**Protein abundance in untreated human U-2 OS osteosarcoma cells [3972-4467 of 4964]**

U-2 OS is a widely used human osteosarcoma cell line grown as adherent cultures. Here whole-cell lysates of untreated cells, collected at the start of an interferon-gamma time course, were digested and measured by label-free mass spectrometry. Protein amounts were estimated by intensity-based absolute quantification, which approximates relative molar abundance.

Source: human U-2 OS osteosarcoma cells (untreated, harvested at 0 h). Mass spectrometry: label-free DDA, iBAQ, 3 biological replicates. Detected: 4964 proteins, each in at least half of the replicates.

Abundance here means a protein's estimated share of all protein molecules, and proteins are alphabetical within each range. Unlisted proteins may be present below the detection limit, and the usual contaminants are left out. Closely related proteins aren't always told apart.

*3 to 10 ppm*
gene	name
ABHD16A	Phosphatidylserine lipase ABHD16A
ACACA	Acetyl-CoA carboxylase 1
ACAD8	Isobutyryl-CoA dehydrogenase, mitochondrial
ADAM10	Disintegrin and metalloproteinase domain-containing protein 10
AGPAT5	1-acyl-sn-glycerol-3-phosphate acyltransferase epsilon
AMFR	E3 ubiquitin-protein ligase AMFR
ANKHD1	Ankyrin repeat and KH domain-containing protein 1
ANO6	Anoctamin-6
APOO	MICOS complex subunit MIC26
ARAP1	Arf-GAP with Rho-GAP domain, ANK repeat and PH domain-containing protein 1
ARFRP1	ADP-ribosylation factor-related protein 1
ARHGAP29	Rho GTPase-activating protein 29
ARHGAP5	Rho GTPase-activating protein 5
ARHGEF40	Rho guanine nucleotide exchange factor 40
ARL15	ADP-ribosylation factor-like protein 15
ASAP1	Arf-GAP with SH3 domain, ANK repeat and PH domain-containing protein 1
ASL	Argininosuccinate lyase
ATL1	Atlastin-1
ATP11B	Phospholipid-transporting ATPase IF
ATP5IF1	ATPase inhibitor, mitochondrial
B3GAT3	Galactosylgalactosylxylosylprotein 3-beta-glucuronosyltransferase 3
BAZ1A	Bromodomain adjacent to zinc finger domain protein 1A
BAZ2A	Bromodomain adjacent to zinc finger domain protein 2A
C3orf38	Uncharacterized protein C3orf38
C5orf22	UPF0489 protein C5orf22
CA12	Carbonic anhydrase 12
CAAP1	Caspase activity and apoptosis inhibitor 1
CACNA2D1	Voltage-dependent calcium channel subunit alpha-2/delta-1
CASP8	Caspase-8
CCDC152	Coiled-coil domain-containing protein 152
CD320	CD320 antigen
CDYL	Chromodomain Y-like protein
CEMIP2	Cell surface hyaluronidase CEMIP2
CEP170	Centrosomal protein of 170 kDa
CERS6	Ceramide synthase 6
CLCN7	H(+)/Cl(-) exchange transporter 7
COQ5	2-methoxy-6-polyprenyl-1,4-benzoquinol methylase, mitochondrial
CRCP	DNA-directed RNA polymerase III subunit RPC9
CXADR	Coxsackievirus and adenovirus receptor
CYFIP2	Cytoplasmic FMR1-interacting protein 2
CYTH2/CYTH3/CYTH1	Cytohesin-2
DAPK2	Death-associated protein kinase 2
DBT	Lipoamide acyltransferase component of branched-chain alpha-keto acid dehydrogenase complex, mitochondrial
DDI2	Protein DDI1 homolog 2
DGCR8	Microprocessor complex subunit DGCR8
DNAJC3	DnaJ homolog subfamily C member 3
DNTTIP1	Deoxynucleotidyltransferase terminal-interacting protein 1
DPH2	2-(3-amino-3-carboxypropyl)histidine synthase subunit 2
EEFSEC	Selenocysteine-specific elongation factor
EIPR1	EARP and GARP complex-interacting protein 1
ELOA	Elongin-A
EP300	Histone acetyltransferase p300
EPS8	Epidermal growth factor receptor kinase substrate 8
EPS8L2	Epidermal growth factor receptor kinase substrate 8-like protein 2
ETV6	Transcription factor ETV6
FADS3	Fatty acid desaturase 3
FAM210A	Protein FAM210A
FAR1	Fatty acyl-CoA reductase 1
FBXO17	F-box only protein 17
FKBP15	FK506-binding protein 15
FMNL2/FMNL3	Formin-like protein 2
FMR1	Fragile X messenger ribonucleoprotein 1
FNTA	Protein farnesyltransferase/geranylgeranyltransferase type-1 subunit alpha
FOSL1	Fos-related antigen 1
FRRS1	Ferric-chelate reductase 1
GDAP2	Ganglioside-induced differentiation-associated protein 2
GHDC	GH3 domain-containing protein
GOLGA5	Golgin subfamily A member 5
GORASP1	Golgi reassembly-stacking protein 1
GPR180	Integral membrane protein GPR180
GRAMD1C	Protein Aster-C
GSPT2	Eukaryotic peptide chain release factor GTP-binding subunit ERF3B
GUF1	Translation factor GUF1, mitochondrial
HEATR6	HEAT repeat-containing protein 6
HMMR	Hyaluronan mediated motility receptor
HSPB8	Heat shock protein beta-8
IDI1	Isopentenyl-diphosphate Delta-isomerase 1
IDS	Iduronate 2-sulfatase
INPP5K	Inositol polyphosphate 5-phosphatase K
IREB2	Iron-responsive element-binding protein 2
IRGQ	Immunity-related GTPase family Q protein
ITPRIP	Inositol 1,4,5-trisphosphate receptor-interacting protein
JAK1	Tyrosine-protein kinase JAK1
KCTD12	BTB/POZ domain-containing protein KCTD12
KIF18B	Kinesin-like protein KIF18B
KIRREL1	Kin of IRRE-like protein 1
LAMB2	Laminin subunit beta-2
LGSN	Lengsin
LMO7	LIM domain only protein 7
LTN1	E3 ubiquitin-protein ligase listerin
LTV1	Protein LTV1 homolog
LYN	Tyrosine-protein kinase Lyn
MAFF	Transcription factor MafF
MAP1A	Microtubule-associated protein 1A
MAP2K4	Dual specificity mitogen-activated protein kinase kinase 4
MAU2	MAU2 chromatid cohesion factor homolog
MBOAT2	Membrane-bound glycerophospholipid O-acyltransferase 2
MDN1	Midasin
MED16	Mediator of RNA polymerase II transcription subunit 16
MED31	Mediator of RNA polymerase II transcription subunit 31
MISP	Mitotic interactor and substrate of PLK1
MOCOS	Molybdenum cofactor sulfurase
MRM3	rRNA methyltransferase 3, mitochondrial
MTERF4	Transcription termination factor 4, mitochondrial
MTNAP1	Mitochondrial nucleoid-associated protein 1
MTOR	Serine/threonine-protein kinase mTOR
MYO5C	Unconventional myosin-Vc
MYOF	Myoferlin
NCAPH2	Condensin-2 complex subunit H2
NCOR1	Nuclear receptor corepressor 1
NEXN	Nexilin
NHLRC3	NHL repeat-containing protein 3
NSMCE3	Non-structural maintenance of chromosomes element 3 homolog
NSMCE4A	Non-structural maintenance of chromosomes element 4 homolog A
NT5DC3	5'-nucleotidase domain-containing protein 3
NUDT19	Acyl-coenzyme A diphosphatase NUDT19
NVL	Nuclear valosin-containing protein-like
OS9	Protein OS-9
OSGEPL1	tRNA N6-adenosine threonylcarbamoyltransferase, mitochondrial
PAPOLA	Poly(A) polymerase alpha
PARP9	Protein mono-ADP-ribosyltransferase PARP9
PAXX	Protein PAXX
PBXIP1	Pre-B-cell leukemia transcription factor-interacting protein 1
PCGF6	Polycomb group RING finger protein 6
PCYOX1L	Prenylcysteine oxidase 1-like
PDGFRB	Platelet-derived growth factor receptor beta
PDK2	[Pyruvate dehydrogenase (acetyl-transferring)] kinase isozyme 2, mitochondrial
PHF14	PHD finger protein 14
PLEKHG3	Pleckstrin homology domain-containing family G member 3
PLEKHO2	Pleckstrin homology domain-containing family O member 2
PLPP1	Phospholipid phosphatase 1
PLS1	Plastin-1
PLXNA1	Plexin-A1
POLA1	DNA polymerase alpha catalytic subunit
POMGNT2	Protein O-linked-mannose beta-1,4-N-acetylglucosaminyltransferase 2
POMP	Proteasome maturation protein
PPP6R1	Serine/threonine-protein phosphatase 6 regulatory subunit 1
PRORP	Mitochondrial ribonuclease P catalytic subunit
PSEN1	Presenilin-1
PTDSS2	Phosphatidylserine synthase 2
PTGIS	Prostacyclin synthase
RAB12	Ras-related protein Rab-12
RANBP6	Ran-binding protein 6
RANBP9	Ran-binding protein 9
RBMS2	RNA-binding motif, single-stranded-interacting protein 2
RHOT1	Mitochondrial Rho GTPase 1
RINT1	RAD50-interacting protein 1
RNASET2	Ribonuclease T2
RPP14	Ribonuclease P protein subunit p14
RPRD1A	Regulation of nuclear pre-mRNA domain-containing protein 1A
RPUSD3	Mitochondrial mRNA pseudouridine synthase RPUSD3
RTF1	RNA polymerase-associated protein RTF1 homolog
SCFD2	Sec1 family domain-containing protein 2
SCLY	Selenocysteine lyase
SDR39U1	Epimerase family protein SDR39U1
SEC24A	Protein transport protein Sec24A
SH3PXD2B	SH3 and PX domain-containing protein 2B
SIX4	Homeobox protein SIX4
SLC12A4	Solute carrier family 12 member 4
SLC12A7	Solute carrier family 12 member 7
SLC25A40	Mitochondrial glutathione transporter SLC25A40
SLC43A3	Equilibrative nucleobase transporter 1
SLC67A1	Solute carrier family 67 member A1
SLC7A6	Y+L amino acid transporter 2
SMDT1	Essential MCU regulator, mitochondrial
SNAPC1	snRNA-activating protein complex subunit 1
SPECC1	Cytospin-B
STAT2	Signal transducer and activator of transcription 2
STX10	Syntaxin-10
STXBP1	Syntaxin-binding protein 1
SUGP1	SURP and G-patch domain-containing protein 1
TACC1	Transforming acidic coiled-coil-containing protein 1
TADA1	Transcriptional adapter 1
TBC1D5	TBC1 domain family member 5
TBCC	Tubulin-specific chaperone C
TBK1	Serine/threonine-protein kinase TBK1
TENM3	Teneurin-3
TENT4B	Terminal nucleotidyltransferase 4B
TGFB1I1	Transforming growth factor beta-1-induced transcript 1 protein
THADA	tRNA (32-2'-O)-methyltransferase regulator THADA
THBS1	Thrombospondin-1
THEM6	Protein THEM6
THG1L	Probable tRNA(His) guanylyltransferase
THNSL1	Threonine synthase-like 1
TMEM87A	Transmembrane protein 87A
TMTC3	Protein O-mannosyl-transferase TMTC3
TNS3	Tensin-3
TONSL	Tonsoku-like protein
TTI2	TELO2-interacting protein 2
TUBA4A	Tubulin alpha-4A chain
TUBB4A	Tubulin beta-4A chain
URGCP	Up-regulator of cell proliferation
USP13	Ubiquitin carboxyl-terminal hydrolase 13
VAT1L	Synaptic vesicle membrane protein VAT-1 homolog-like
VCF1	Protein VCF1
VPS33B	Vacuolar protein sorting-associated protein 33B
VPS51	Vacuolar protein sorting-associated protein 51 homolog
VSIG10L	V-set and immunoglobulin domain-containing protein 10-like
WASL	Actin nucleation-promoting factor WASL
WDFY1	WD repeat and FYVE domain-containing protein 1
WIZ	Protein Wiz
XPNPEP3	Xaa-Pro aminopeptidase 3
YRDC	Threonylcarbamoyl-AMP synthase
ZC3H13	Zinc finger CCCH domain-containing protein 13
ZCCHC7	Zinc finger CCHC domain-containing protein 7
ZKSCAN1	Zinc finger protein with KRAB and SCAN domains 1
ZMYND8	MYND-type zinc finger-containing chromatin reader ZMYND8
ZWINT	Outer kinetochore KNL1 complex subunit ZWINT

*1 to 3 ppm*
gene	description
ABCC1	Multidrug resistance-associated protein 1
ACBD5	Acyl-CoA-binding domain-containing protein 5
ADAM17	Disintegrin and metalloproteinase domain-containing protein 17
AFG2A	ATPase family gene 2 protein homolog A
AKAP10	A-kinase anchor protein 10, mitochondrial
ALDH1L2	Mitochondrial 10-formyltetrahydrofolate dehydrogenase
ALDH5A1	Succinate-semialdehyde dehydrogenase, mitochondrial
ALKBH1	Nucleic acid dioxygenase ALKBH1
ANAPC4	Anaphase-promoting complex subunit 4
ANK2	Ankyrin-2
ANTXR1	Anthrax toxin receptor 1
AP5Z1	AP-5 complex subunit zeta-1
APC	Adenomatous polyposis coli protein
APP	Amyloid-beta precursor protein
ARFGEF2	Brefeldin A-inhibited guanine nucleotide-exchange protein 2
ARFIP2	Arfaptin-2
ARHGAP12	Rho GTPase-activating protein 12
ARHGEF1	Rho guanine nucleotide exchange factor 1
ARHGEF7	Rho guanine nucleotide exchange factor 7
ARID4B	AT-rich interactive domain-containing protein 4B
ARMCX1	Armadillo repeat-containing X-linked protein 1
ARRB2	Beta-arrestin-2
ASPHD2	Aspartate beta-hydroxylase domain-containing protein 2
ATG7	Ubiquitin-like modifier-activating enzyme ATG7
ATP13A3	Polyamine-transporting ATPase 13A3
ATP2B4	Plasma membrane calcium-transporting ATPase 4
ATR	Serine/threonine-protein kinase ATR
ATXN2	Ataxin-2
AURKA	Aurora kinase A
BAG5	BAG family molecular chaperone regulator 5
BDH1	D-beta-hydroxybutyrate dehydrogenase, mitochondrial
BIRC6	Dual E2 ubiquitin-conjugating enzyme/E3 ubiquitin-protein ligase BIRC6
BOLA1	BolA-like protein 1
BRD7	Bromodomain-containing protein 7
BUB1	Mitotic checkpoint serine/threonine-protein kinase BUB1
C11orf54	Ester hydrolase C11orf54
C19orf47	Uncharacterized protein C19orf47
CACTIN	Splicing factor Cactin
CARS2	Probable cysteine--tRNA ligase, mitochondrial
CASP6	Caspase-6
CBL	E3 ubiquitin-protein ligase CBL
CBX2	Chromobox protein homolog 2
CCDC9B	Coiled-coil domain-containing protein 9B
CCNA2/CCNA1	Cyclin-A2
CCNB2	G2/mitotic-specific cyclin-B2
CDC42BPB	Serine/threonine-protein kinase MRCK beta
CDC7	Cell division cycle 7-related protein kinase
CDK12	Cyclin-dependent kinase 12
CDKAL1	Threonylcarbamoyladenosine tRNA methylthiotransferase
CDKN2AIP	CDKN2A-interacting protein
CENPM	Centromere protein M
CENPN	Centromere protein N
CEP97	Centrosomal protein of 97 kDa
CERS5	Ceramide synthase 5
CIR1	Corepressor interacting with RBPJ 1
CLSPN	Claspin
CNNM3	Metal transporter CNNM3
CNNM4	Metal transporter CNNM4
CNOT10	CCR4-NOT transcription complex subunit 10
CNOT3	CCR4-NOT transcription complex subunit 3
COG3	Conserved oligomeric Golgi complex subunit 3
COG5	Conserved oligomeric Golgi complex subunit 5
COG7	Conserved oligomeric Golgi complex subunit 7
COL4A2	Collagen alpha-2(IV) chain
COX11	Cytochrome c oxidase assembly protein COX11, mitochondrial
COX16	Cytochrome c oxidase assembly protein COX16 homolog, mitochondrial
CPD	Carboxypeptidase D
CPS1	Carbamoyl-phosphate synthase [ammonia], mitochondrial
CSK	Tyrosine-protein kinase CSK
CTDP1	RNA polymerase II subunit A C-terminal domain phosphatase
CTDSPL2	CTD small phosphatase-like protein 2
CTU2	Cytoplasmic tRNA 2-thiolation protein 2
CUX1	Homeobox protein cut-like 1
CXorf38	Uncharacterized protein CXorf38
DAB2	Disabled homolog 2
DHPS	Deoxyhypusine synthase
DHRS13	Dehydrogenase/reductase SDR family member 13
DHRS4	Dehydrogenase/reductase SDR family member 4
DHRS7B	Dehydrogenase/reductase SDR family member 7B
DNAJB4	DnaJ homolog subfamily B member 4
DNAJC1	DnaJ homolog subfamily C member 1
DNASE1L1	Deoxyribonuclease-1-like 1
DNPH1	5-hydroxymethyl-dUMP N-hydrolase
DOLK	Dolichol kinase
DPH5	Diphthine methyl ester synthase
DUS2	tRNA-dihydrouridine(20) synthase [NAD(P)+]-like
DUS3L	tRNA-dihydrouridine(47) synthase [NAD(P)(+)]-like
DYNC2H1	Cytoplasmic dynein 2 heavy chain 1
ECEL1	Endothelin-converting enzyme-like 1
EHBP1	EH domain-binding protein 1
EI24	Etoposide-induced protein 2.4 homolog
ELP2	Elongator complex protein 2
EPN3	Epsin-3
EPS15	Epidermal growth factor receptor substrate 15
ESCO2	N-acetyltransferase ESCO2
ESRRA	Steroid hormone receptor ERR1
EXD2	Exonuclease 3'-5' domain-containing protein 2
EXOC1	Exocyst complex component 1
EXOG	Nuclease EXOG, mitochondrial
EXTL2	Exostosin-like 2
EZH2	Histone-lysine N-methyltransferase EZH2
F8A1	40-kDa huntingtin-associated protein
FAM111B	Serine protease FAM111B
FAM171A1	Protein FAM171A1
FAM20B	Glycosaminoglycan xylosylkinase
FAM83D	Protein FAM83D
FBXO30	F-box only protein 30
FEM1B	Protein fem-1 homolog B
FGF2	Fibroblast growth factor 2
FITM2	Acyl-coenzyme A diphosphatase FITM2
FRYL	Protein furry homolog-like
GAPVD1	GTPase-activating protein and VPS9 domain-containing protein 1
GCC2	GRIP and coiled-coil domain-containing protein 2
GFM2	Ribosome-releasing factor 2, mitochondrial
GIT2	ARF GTPase-activating protein GIT2
GJA1	Gap junction alpha-1 protein
GLCE	D-glucuronyl C5-epimerase
GLT8D1	Glycosyltransferase 8 domain-containing protein 1
GOPC	Golgi-associated PDZ and coiled-coil motif-containing protein
GPAT4	Glycerol-3-phosphate acyltransferase 4
GPRASP2	G-protein coupled receptor-associated sorting protein 2
GTF2H3	General transcription factor IIH subunit 3
GTPBP1	GTP-binding protein 1
HDAC3	Histone deacetylase 3
HDAC6	Protein deacetylase HDAC6
HEG1	Protein HEG homolog 1
HIP1	Huntingtin-interacting protein 1
IFT74	Intraflagellar transport protein 74 homolog
IGF2BP1	Insulin-like growth factor 2 mRNA-binding protein 1
INPP5D	Phosphatidylinositol 3,4,5-trisphosphate 5-phosphatase 1
INTS12	Integrator complex subunit 12
INTS2	Integrator complex subunit 2
INTS7	Integrator complex subunit 7
IP6K1	Inositol hexakisphosphate kinase 1
IQGAP3	Ras GTPase-activating-like protein IQGAP3
ITPR3	Inositol 1,4,5-trisphosphate-gated calcium channel ITPR3
JADE1	Protein Jade-1
KANK2	KN motif and ankyrin repeat domain-containing protein 2
KLC4	Kinesin light chain 4
LAMB3	Laminin subunit beta-3
LDAH	Lipid droplet-associated hydrolase
LIMK2	LIM domain kinase 2
LRCH4	Leucine-rich repeat and calponin homology domain-containing protein 4
LRRC1	Leucine-rich repeat-containing protein 1
LRRC4B	Leucine-rich repeat-containing protein 4B
LRRC8E	Volume-regulated anion channel subunit LRRC8E
MED12	Mediator of RNA polymerase II transcription subunit 12
MIA2	Melanoma inhibitory activity protein 2
MIA3	Transport and Golgi organization protein 1 homolog
MICAL2	[F-actin]-monooxygenase MICAL2
MIOS	GATOR2 complex protein MIOS
MIS18BP1	Mis18-binding protein 1
MMAB	Corrinoid adenosyltransferase MMAB
MORC2	ATPase MORC2
MORC3	MORC family CW-type zinc finger protein 3
MPP7	MAGUK p55 subfamily member 7
MRTFB	Myocardin-related transcription factor B
MTF2	Metal-response element-binding transcription factor 2
MTG1	Mitochondrial ribosome-associated GTPase 1
MTMR12	Myotubularin-related protein 12
MYO19	Unconventional myosin-XIX
NAA35	N-alpha-acetyltransferase 35, NatC auxiliary subunit
NADSYN1	Glutamine-dependent NAD(+) synthetase
NCAM1	Neural cell adhesion molecule 1
NCAPD3	Condensin-2 complex subunit D3
NCBP3	Nuclear cap-binding protein subunit 3
NEDD1	Protein NEDD1
NEK9	Serine/threonine-protein kinase Nek9
NEMF	Ribosome quality control complex subunit NEMF
NF1	Neurofibromin
NFIB	Nuclear factor 1 B-type
NKRF	NF-kappa-B-repressing factor
NMNAT1	Nicotinamide/nicotinic acid mononucleotide adenylyltransferase 1
NOMO1	BOS complex subunit NOMO1
NOTCH2	Neurogenic locus notch homolog protein 2
NR2C2	Nuclear receptor subfamily 2 group C member 2
NSD3	Histone-lysine N-methyltransferase NSD3
NUMBL	Numb-like protein
OGDHL	2-oxoglutarate dehydrogenase-like, mitochondrial
OPTN	Optineurin
OTULINL	Inactive ubiquitin thioesterase OTULINL
PALS1	Protein PALS1
PARVB	Beta-parvin
PARVG	Gamma-parvin
PCDHB8/PCDHB16/PCDHB13	Protocadherin beta-8
PCF11	Pre-mRNA cleavage complex 2 protein Pcf11
PHACTR4	Phosphatase and actin regulator 4
PIAS1	E3 SUMO-protein ligase PIAS1
PNPLA4	Patatin-like phospholipase domain-containing protein 4
POLE	DNA polymerase epsilon catalytic subunit A
POLG	DNA polymerase subunit gamma-1
POLR3B	DNA-directed RNA polymerase III subunit RPC2
POLR3G	DNA-directed RNA polymerase III subunit RPC7
PPL	Periplakin
PPM1D	Protein phosphatase 1D
PTCD1	Pentatricopeptide repeat-containing protein 1, mitochondrial
PTGFRN	Prostaglandin F2 receptor negative regulator
PTGR3	Prostaglandin reductase 3
PUM2	Pumilio homolog 2
PXDN	Peroxidasin homolog
QSER1	Glutamine and serine-rich protein 1
RABEP1	Rab GTPase-binding effector protein 1
RABGGTB	Geranylgeranyl transferase type-2 subunit beta
RABL6	Rab-like protein 6
RANBP10	Ran-binding protein 10
RASAL2	Ras GTPase-activating protein nGAP
RBBP6	E3 ubiquitin-protein ligase RBBP6
RBM15B	Putative RNA-binding protein 15B
RENBP	N-acylglucosamine 2-epimerase
REPS1	RalBP1-associated Eps domain-containing protein 1
RIN1	Ras and Rab interactor 1
RMDN2	Regulator of microtubule dynamics protein 2
RMND5A	E3 ubiquitin-protein transferase RMND5A
RNF213	E3 ubiquitin-protein ligase RNF213
ROBO1	Roundabout homolog 1
ROCK1	Rho-associated protein kinase 1
RPS6KA1	Ribosomal protein S6 kinase alpha-1
RPUSD4	Pseudouridylate synthase RPUSD4, mitochondrial
RTL1	Retrotransposon-like protein 1
RUNX3/RUNX2	Runt-related transcription factor 3
RXRB	Retinoic acid receptor RXR-beta
SAMD4B	Protein Smaug homolog 2
SAMHD1	Deoxynucleoside triphosphate triphosphohydrolase SAMHD1
SCARF2	Scavenger receptor class F member 2
SESTD1	SEC14 domain and spectrin repeat-containing protein 1
SGTB	Small glutamine-rich tetratricopeptide repeat-containing protein beta
SKA3	Spindle and kinetochore-associated protein 3
SLC20A1	Sodium-dependent phosphate transporter 1
SLC25A51/SLC25A52	Mitochondrial nicotinamide adenine dinucleotide transporter SLC25A51
SLK	STE20-like serine/threonine-protein kinase
SMAD2	Mothers against decapentaplegic homolog 2
SMAD4	Mothers against decapentaplegic homolog 4
SMARCA2	SWI/SNF-related matrix-associated actin-dependent regulator of chromatin subfamily A member 2
SMG8	Nonsense-mediated mRNA decay factor SMG8
SNX18	Sorting nexin-18
SOWAHC	Ankyrin repeat domain-containing protein SOWAHC
SP110	Sp110 nuclear body protein
SPAG1	Sperm-associated antigen 1
SPAG5	Sperm-associated antigen 5
SPINDOC	Spindlin interactor and repressor of chromatin-binding protein
SRCAP	Helicase SRCAP
SRFBP1	Serum response factor-binding protein 1
STAMBP	STAM-binding protein
STARD9	StAR-related lipid transfer protein 9
STIM1	Stromal interaction molecule 1
STK11IP	Serine/threonine-protein kinase 11-interacting protein
SWAP70	Switch-associated protein 70
SYNE1	Nesprin-1
SYNE2	Nesprin-2
TAF2	Transcription initiation factor TFIID subunit 2
TAF7	Transcription initiation factor TFIID subunit 7
TAGLN	Transgelin
TARS2	Threonine--tRNA ligase, mitochondrial
TERF1	Telomeric repeat-binding factor 1
TGOLN2	Trans-Golgi network integral membrane protein 2
TK2	Thymidine kinase 2, mitochondrial
TLCD1	TLC domain-containing protein 1
TMEM161A	Transmembrane protein 161A
TMEM245	Transmembrane protein 245
TMEM259	Membralin
TMEM39B	Transmembrane protein 39B
TMPPE	Transmembrane protein with metallophosphoesterase domain
TOR3A	Torsin-3A
TP53BP2	Apoptosis-stimulating of p53 protein 2
TPRG1L	Tumor protein p63-regulated gene 1-like protein
TRAPPC5	Trafficking protein particle complex subunit 5
TRIM16L/TRIM16	Tripartite motif-containing protein 16-like protein
TRIM32	E3 ubiquitin-protein ligase TRIM32
TRUB1	Pseudouridylate synthase TRUB1
TSPYL1	Testis-specific Y-encoded-like protein 1
TTC3	E3 ubiquitin-protein ligase TTC3
TTF2	Transcription termination factor 2
TXLNG/TXLNGY	Gamma-taxilin
UBE2Q1	Ubiquitin-conjugating enzyme E2 Q1
UBE4A	Ubiquitin conjugation factor E4 A
UNC13D	Protein unc-13 homolog D
USP24	Ubiquitin carboxyl-terminal hydrolase 24
USP33	Ubiquitin carboxyl-terminal hydrolase 33
USP47	Ubiquitin carboxyl-terminal hydrolase 47
VPS33A	Vacuolar protein sorting-associated protein 33A
VPS39	Vam6/Vps39-like protein
VPS8	Vacuolar protein sorting-associated protein 8 homolog
WASHC5	WASH complex subunit 5
ZDHHC5	Palmitoyltransferase ZDHHC5
ZFP30/ZFP82	Zinc finger protein 30 homolog
ZMYM4	Zinc finger MYM-type protein 4
ZNF622	Cytoplasmic 60S subunit biogenesis factor ZNF622
ZPR1	Zinc finger protein ZPR1